Trypanosoma cruzi Tc00.1047053511419.40 – Phosphoglycerate kinase

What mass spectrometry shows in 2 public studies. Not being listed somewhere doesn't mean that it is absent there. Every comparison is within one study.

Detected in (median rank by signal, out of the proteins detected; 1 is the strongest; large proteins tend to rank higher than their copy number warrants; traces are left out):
epimastigotes; no. 120 of 7500 (1 study)
trypomastigotes; no. 100 of 3400 (1 study)
amastigotes; no. 120 of 4700 (1 study)
cultured cells; no. 120 of 1900 (1 study)
cultured cells; no. 160 of 1900 (1 study)